Danio rerio Prohibitin (zgc:86841)

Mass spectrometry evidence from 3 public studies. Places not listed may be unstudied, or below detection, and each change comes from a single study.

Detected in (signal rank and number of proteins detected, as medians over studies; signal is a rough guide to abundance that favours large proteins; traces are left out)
  larva  rank 500 of 6000 (1 study)
  embryo  rank 2500 of 7700 (1 study)

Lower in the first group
  eif2b3 knockout vs wild type, in deyolked whole zebrafish larvae: 1.4-fold (n=3)